Arabidopsis thaliana At5g37475 (Eukaryotic translation initiation factor 3 subunit J) [AT5G37475]

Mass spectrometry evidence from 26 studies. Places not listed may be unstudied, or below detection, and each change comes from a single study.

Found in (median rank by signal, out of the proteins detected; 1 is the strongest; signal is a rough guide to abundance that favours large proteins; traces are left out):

- embryo	no. 680 of 1900 (1 study)
- mature pollen	no. 1100 of 3700 (1 study)
- leaf	no. 1100 of 3300 (4 studies, 820 to 2400)
- seedling	no. 1900 of 4700 (10 studies, middle half 1500 to 2200)
- cultured cells	no. 2200 of 4700 (2 studies, 740 to 3600)
- whole plant	no. 2300 of 4600 (5 studies, 1100 to 2800)
- seed	no. 3300 of 7800 (1 study)

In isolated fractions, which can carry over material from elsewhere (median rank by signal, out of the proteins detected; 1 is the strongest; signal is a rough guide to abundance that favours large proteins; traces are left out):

- cell suspension culture, soluble fraction	no. 910 of 6000 (1 study)
- seed, monosomes	no. 1700 of 5900 (1 study)

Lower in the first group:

- whole seedlings of Arabidopsis thaliana Col-0 grown 3 days in the dark | 96 h white light vs 0 h (etiolated) | 1.6× (n=3)
- Arabidopsis thaliana Col-0 plants | carbon starvation vs control with carbon | 2.1× (n=4)
- Arabidopsis thaliana Col-0 plants | nitrogen starvation vs control with nitrogen | 1.5× (n=4)